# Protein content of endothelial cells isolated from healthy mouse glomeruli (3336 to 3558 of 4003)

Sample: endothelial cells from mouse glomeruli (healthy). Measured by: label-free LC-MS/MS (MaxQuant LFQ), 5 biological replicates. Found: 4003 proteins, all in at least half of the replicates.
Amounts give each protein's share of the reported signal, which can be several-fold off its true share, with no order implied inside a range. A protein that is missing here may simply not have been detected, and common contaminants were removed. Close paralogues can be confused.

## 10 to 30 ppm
Pip4p2, Type 2 phosphatidylinositol 4,5-bisphosphate 4-phosphatase [Q9CZX7]
Vbp1, Prefoldin subunit 3 [P61759]

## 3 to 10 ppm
Aamp, Angio-associated migratory cell protein [Q3TJ22]
Abcc1, Multidrug resistance-associated protein 1 [O35379]
Adrm1, Proteasomal ubiquitin receptor ADRM1 [Q9JKV1]
Aldh1l1, Cytosolic 10-formyltetrahydrofolate dehydrogenase [Q8R0Y6]
Amot, Angiomotin [Q8VHG2]
Ankrd50, Ankyrin repeat domain 50 [F7BE84]
Arap2, Arf-GAP with Rho-GAP domain, ANK repeat and PH domain-containing protein 2 [Q8BZ05]
Arhgef26, Rho guanine nucleotide exchange factor 26 [D3YYY8]
Arhgef6, Rho guanine nucleotide exchange factor 6 [Q8K4I3]
Arrb2, Beta-arrestin-2 [Q91YI4]
Atp6v0a2, V-type proton ATPase 116 kDa subunit a 2 [P15920]
Atrn, Attractin [Q9WU60]
Baz1a, Bromodomain adjacent to zinc finger domain protein 1A [O88379]
Bckdk, Branched-chain alpha-ketoacid dehydrogenase kinase [O55028]
Cask, Peripheral plasma membrane protein CASK [A0A067XG53]
Ccdc134, Coiled-coil domain-containing protein 134 [Q8C7V8]
Ccnt1, Cyclin-T1 [Q9QWV9]
Ccnyl1, Cyclin-Y-like protein 1 [D3YUJ3]
Cdc40, Pre-mRNA-processing factor 17 [Q9DC48]
Chd3, Chromodomain helicase DNA binding protein 3 [E9Q614]
Chmp1a, Charged multivesicular body protein 1a [Q921W0]
Cib1, Calcium and integrin-binding protein 1 [Q9Z0F4]
Commd10, COMM domain-containing protein 10 [Q8JZY2]
Commd3, COMM domain-containing protein 3 [Q63829]
Coro1a, Coronin-1A [O89053]
Cpox, Oxygen-dependent coproporphyrinogen-III oxidase, mitochondrial [P36552]
Crlf3, Cytokine receptor-like factor 3 [Q9Z2L7]
Ctc1, CST complex subunit CTC1 [Q5SUQ9]
Ctps2, CTP synthase 2 [P70303]
Cuedc1, CUE domain-containing protein 1 [Q8R3V6]
Cyp26b1, Cytochrome P450 26B1 [Q811W2]
Ddx39a, ATP-dependent RNA helicase DDX39A [Q8VDW0]
Dhx36, ATP-dependent DNA/RNA helicase DHX36 [Q8VHK9]
Dnajb12, DnaJ homolog subfamily B member 12 [Q9QYI4]
Dnajc1, DnaJ homolog subfamily C member 1 [Q61712]
Dock7, Dedicator of cytokinesis protein 7 [Q8R1A4]
Ei24, Etoposide-induced protein 2.4 [Q61070]
Eif2b3, Translation initiation factor eIF2B subunit gamma [B1AUN3]
Eif2b4, Translation initiation factor eIF2B subunit delta [Q61749]
Elp3, Elongator complex protein 3 [Q9CZX0]
Emc7, Endoplasmic reticulum membrane protein complex subunit 7 [Q9EP72]
Engase, Cytosolic endo-beta-N-acetylglucosaminidase [Q8BX80]
Ep400, E1A-binding protein p400 [Q8CHI8]
Epha2, Ephrin type-A receptor 2 [Q03145]
Ephx2, Bifunctional epoxide hydrolase 2 [P34914]
Epm2aip1, EPM2A-interacting protein 1 [Q8VEH5]
Ergic2, Endoplasmic reticulum-Golgi intermediate compartment protein 2 [Q9CR89]
Erlin1, Erlin-1 [Q91X78]
Exoc6, Exocyst complex component 6 [Q8R313]
Exosc1, Exosome complex component CSL4 [Q9DAA6]
Exosc3, Exosome complex component RRP40 [Q7TQK4]
Fabp3, Fatty acid-binding protein, heart [P11404]
Fam20b, Glycosaminoglycan xylosylkinase [Q8VCS3]
Fam98c, Family with sequence similarity 98, member C [E9PYD1]
Fhip2a, FHF complex subunit HOOK interacting protein 2A [Q8CDM8]
Flywch1, FLYWCH-type zinc finger-containing protein 1 [Q8CI03]
Fmnl1, Formin-like protein 1 [Q9JL26]
Gba2, Non-lysosomal glucosylceramidase [Q69ZF3]
Ghdc, GH3 domain-containing protein [Q99J23]
Gja5, Gap junction alpha-5 protein [Q01231]
Gle1, mRNA export factor GLE1 [Q8R322]
Glyat, Glycine N-acyltransferase [Q91XE0]
Gmeb2, Glucocorticoid modulatory element-binding protein 2 [P58929]
Gnao1, Guanine nucleotide-binding protein G(o) subunit alpha [P18872]
Gnpda1, Glucosamine-6-phosphate deaminase 1 [O88958]
Gstm5, Glutathione S-transferase Mu 5 [P48774]
Gyg1, Glycogenin-1 [Q9R062]
Hdac3, Histone deacetylase 3 [O88895]
Hddc3, Guanosine-3',5'-bis(diphosphate) 3'-pyrophosphohydrolase MESH1 [Q9D114]
Heatr1, HEAT repeat-containing protein 1 [G3X9B1]
Hexb, Beta-hexosaminidase subunit beta [P20060]
Hmg20a, High mobility group protein 20A [Q9DC33]
Ifit3, Interferon-induced protein with tetratricopeptide repeats 3 [Q64345]
Ints14, Integrator complex subunit 14 [Q8R3P6]
Ints9, Integrator complex subunit 9 [Q8K114]
Ipo4, Importin-4 [Q8VI75]
Kif13a, Kinesin-like protein KIF13A [Q9EQW7]
Kyat3, Kynurenine--oxoglutarate transaminase 3 [Q71RI9]
L2hgdh, L-2-hydroxyglutarate dehydrogenase, mitochondrial [Q91YP0]
Ldlrap1, Low density lipoprotein receptor adapter protein 1 [Q8C142]
Lgalsl, Galectin-related protein [Q8VED9]
Magi3, Membrane-associated guanylate kinase, WW and PDZ domain-containing protein 3 [Q9EQJ9]
Map2k3, Dual specificity mitogen-activated protein kinase kinase 3 [O09110]
Mavs, Mitochondrial antiviral-signaling protein [Q8VCF0]
Mcm3ap, Germinal-center associated nuclear protein [Q9WUU9]
Med17, Mediator of RNA polymerase II transcription subunit 17 [Q8VCD5]
Mertk, Tyrosine-protein kinase Mer [Q60805]
Mettl3, N(6)-adenosine-methyltransferase catalytic subunit METTL3 [Q8C3P7]
Micu1, Calcium uptake protein 1, mitochondrial [Q8VCX5]
Mmaa, Methylmalonic aciduria type A homolog, mitochondrial [Q8C7H1]
Morc3, MORC family CW-type zinc finger protein 3 [F7BJB9]
Mpdz, Multiple PDZ domain protein [Q8VBX6]
Mphosph8, M-phase phosphoprotein 8 [Q3TYA6]
Mrpl12, Large ribosomal subunit protein bL12m [Q9DB15]
Mrpl19, Large ribosomal subunit protein bL19m [Q9D338]
Mrps22, Small ribosomal subunit protein mS22 [Q9CXW2]
Mrps27, Small ribosomal subunit protein mS27 [Q8BK72]
Mrrf, Ribosome-recycling factor, mitochondrial [Q9D6S7]
Msh2, DNA mismatch repair protein Msh2 [P43247]
Mtm1, Myotubularin [Q9Z2C5]
Mtmr12, Myotubularin-related protein 12 [Q80TA6]
Mtpn, Myotrophin [P62774]
Mxra7, Matrix-remodeling-associated protein 7 [Q9CZH7]
Nagpa, N-acetylglucosamine-1-phosphodiester alpha-N-acetylglucosaminidase [Q8BJ48]
Nat2, Arylamine N-acetyltransferase 2 [P50295]
Nbeal2, Neurobeachin-like protein 2 [Q6ZQA0]
Nck2, Cytoplasmic protein NCK2 [O55033]
Ndufb8, NADH dehydrogenase [ubiquinone] 1 beta subcomplex subunit 8, mitochondrial [Q9D6J5]
Nectin2, Nectin-2 [P32507]
Nelfcd, Negative elongation factor D [Q922L6]
Nf2, Merlin [P46662]
Ngly1, Peptide-N(4)-(N-acetyl-beta-glucosaminyl)asparagine amidase [Q9JI78]
Nifk, MKI67 FHA domain-interacting nucleolar phosphoprotein [Q91VE6]
Nit1, Deaminated glutathione amidase [Q8VDK1]
Nkap, NF-kappa-B-activating protein [Q9D0F4]
Noc2l, Nucleolar complex protein 2 homolog [Q9WV70]
Nol7, U3 small nucleolar RNA-associated protein NOL7 [Q9D7Z3]
Nsdhl, Sterol-4-alpha-carboxylate 3-dehydrogenase, decarboxylating [Q9R1J0]
Nudt19, Acyl-coenzyme A diphosphatase NUDT19 [P11930]
Nudt5, ADP-sugar pyrophosphatase [Q9JKX6]
Nvl, Nuclear valosin-containing protein-like [Q9DBY8]
Pam16, Mitochondrial import inner membrane translocase subunit TIM16 [Q9CQV1]
Pcbp3, Poly(rC)-binding protein 3 [P57722]
Pcnp, PEST proteolytic signal-containing nuclear protein [Q6P8I4]
Pcyt2, Ethanolamine-phosphate cytidylyltransferase [Q922E4]
Pdk2, [Pyruvate dehydrogenase (acetyl-transferring)] kinase isozyme 2, mitochondrial [Q9JK42]
Pes1, Pescadillo homolog [Q9EQ61]
Pex14, Peroxisomal membrane protein PEX14 [Q9R0A0]
Pfdn2, Prefoldin subunit 2 [O70591]
Pgs1, CDP-diacylglycerol--glycerol-3-phosphate 3-phosphatidyltransferase, mitochondrial [Q8BHF7]
Phax, Phosphorylated adapter RNA export protein [Q9JJT9]
Pigk, GPI-anchor transamidase [Q9CXY9]
Pin4, Peptidyl-prolyl cis-trans isomerase NIMA-interacting 4 [Q9CWW6]
Pip4k2b, Phosphatidylinositol 5-phosphate 4-kinase type-2 beta [Q80XI4]
Plaat3, Phospholipase A and acyltransferase 3 [Q8R3U1]
Plekhg1, Pleckstrin homology domain containing, family G (with RhoGef domain) member 1 [Q3UX37]
Plxna1, Plexin-A1 [P70206]
Pnisr, Arginine/serine-rich protein PNISR [A2AJT4]
Pnpla8, Calcium-independent phospholipase A2-gamma [Q8K1N1]
Poglut2, Protein O-glucosyltransferase 2 [Q9JHP7]
Pogz, Pogo transposable element with ZNF domain [Q8BZH4]
Prmt5, Protein arginine N-methyltransferase 5 [A0A0R4J049]
Ptpn2, Tyrosine-protein phosphatase non-receptor type 2 [Q06180]
Pts, 6-pyruvoyl tetrahydrobiopterin synthase [Q9R1Z7]
Pttg1ip, Pituitary tumor-transforming gene 1 protein-interacting protein [Q8R143]
Pus7, Pseudouridylate synthase 7 homolog [Q91VU7]
Q80X32, UPF0461 protein C5orf24 homolog
Qtrt2, Queuine tRNA-ribosyltransferase accessory subunit 2 [B8ZXI1]
Rab23, Ras-related protein Rab-23 [P35288]
Rabep2, Rab GTPase-binding effector protein 2 [Q91WG2]
Rap2b, Ras-related protein Rap-2b [P61226]
Rapgef4, Rap guanine nucleotide exchange factor 4 [Q9EQZ6]
Rbm6, RNA binding motif protein 6 [Q3ULB0]
Rbm7, RNA-binding protein 7 [Q9CQT2]
Rbsn, Rabenosyn-5 [Q80Y56]
Rfc3, Replication factor C subunit 3 [Q8R323]
Rilpl1, RILP-like protein 1 [Q9JJC6]
Rit1, GTP-binding protein Rit1 [P70426]
Rrm2b, Ribonucleoside-diphosphate reductase subunit M2 B [Q6PEE3]
Rrp1, Ribosomal RNA processing protein 1 homolog A [P56183]
Rsrc2, Arginine/serine-rich coiled-coil protein 2 [A2RTL5]
Samd9l, Sterile alpha motif domain-containing protein 9-like [Q69Z37]
Scaf11, SR-related CTD-associated factor 11 [E9PZM7]
Scyl2, SCY1-like protein 2 [Q8CFE4]
Selenoo, Protein adenylyltransferase SelO, mitochondrial [Q9DBC0]
Sgk1, Serine/threonine-protein kinase Sgk1 [Q9WVC6]
Shfl, Shiftless antiviral inhibitor of ribosomal frameshifting protein homolog [Q8CAK3]
Slc35a4 [A0A087WQH8]
Slc4a1ap, Solute carrier family 4 (anion exchanger), member 1, adaptor protein [E9PX68]
Slu7, Pre-mRNA-splicing factor SLU7 [Q8BHJ9]
Snrnp27, U4/U6.U5 small nuclear ribonucleoprotein 27 kDa protein [Q8K194]
Snx33, Sorting nexin-33 [Q4VAA7]
Spata13, Spermatogenesis-associated protein 13 [Q5DU57]
Srp19, Signal recognition particle 19 kDa protein [Q9D7A6]
Srp9, Signal recognition particle 9 kDa protein [P49962]
Ssh3, Protein phosphatase Slingshot homolog 3 [Q8K330]
Ssu72, RNA polymerase II subunit A C-terminal domain phosphatase SSU72 [Q9CY97]
Stam2, Signal transducing adapter molecule 2 [O88811]
Stat6, Signal transducer and transcription activator 6 [P52633]
Stau1, Double-stranded RNA-binding protein Staufen homolog 1 [Q9Z108]
Stk38l, Serine/threonine-protein kinase 38-like [Q7TSE6]
Taco1, Translational activator of cytochrome c oxidase 1 [Q8K0Z7]
Tbc1d1, TBC1 domain family member 1 [Q60949]
Tdrd7, Tudor domain-containing protein 7 [Q8K1H1]
Tha1, L-threonine aldolase [Q6XPS7]
Them6, Protein THEM6 [Q80ZW2]
Thnsl2, Threonine synthase-like 2 [Q80W22]
Tle1/Tle4, Transducin-like enhancer protein 1 [Q62440]
Tmem181a, Transmembrane protein 181A [Q3U3W2]
Tmppe, Transmembrane protein with metallophosphoesterase domain [D3Z286]
Toe1, Target of EGR1 protein 1 [Q9D2E2]
Tram1, Translocating chain-associated membrane protein 1 [Q91V04]
Trpm4, Transient receptor potential cation channel subfamily M member 4 [Q7TN37]
Tspan15, Tetraspanin-15 [F7BWT7]
Txnl4a, Thioredoxin-like protein 4A [P83877]
Uckl1, Uridine-cytidine kinase-like 1 [Q91YL3]
Ufsp2, Ufm1-specific protease 2 [Q99K23]
Usp15, Ubiquitin carboxyl-terminal hydrolase 15 [Q8R5H1]
Usp47, Ubiquitin carboxyl-terminal hydrolase 47 [Q8BY87]
Usp6nl, USP6 N-terminal-like protein [Q80XC3]
Vps13a, Intermembrane lipid transfer protein VPS13A [Q5H8C4]
Vps28, Vacuolar protein sorting-associated protein 28 homolog [Q9D1C8]
Vps41, Vacuolar protein sorting-associated protein 41 homolog [Q5KU39]
Vps51, Vacuolar protein sorting-associated protein 51 homolog [Q3UVL4]
Vti1a, Vesicle transport through interaction with t-SNAREs homolog 1A [O89116]
Vtn, Vitronectin [P29788]
Wdr12, Ribosome biogenesis protein WDR12 [Q9JJA4]
Wdr26, WD repeat-containing protein 26 [Q8C6G8]
Wdr7, WD repeat-containing protein 7 [Q920I9]
Wdr91, WD repeat-containing protein 91 [Q7TMQ7]
Yipf5, Protein YIPF5 [Q9EQQ2]
Ythdc1, YTH domain-containing protein 1 [E9Q5K9]
Zc3h14, Zinc finger CCCH domain-containing protein 14 [Q8BJ05]
Zc3hc1, Zinc finger C3HC-type protein 1 [Q80YV2]
Zfp512b, Zinc finger protein 512B [B7ZCR6]
Zfp91, E3 ubiquitin-protein ligase ZFP91 [Q62511]
Zfpl1, Zinc finger protein-like 1 [Q9DB43]
Zmiz1/Zmiz2, Zinc finger MIZ domain-containing protein 1 [Q6P1E1]
Znf366, Zinc finger protein 366 [Q6NS86]
Znf593, Zinc finger protein 593 [Q9DB42]
Zzef1, Zinc finger ZZ-type and EF-hand domain-containing protein 1 [Q5SSH7]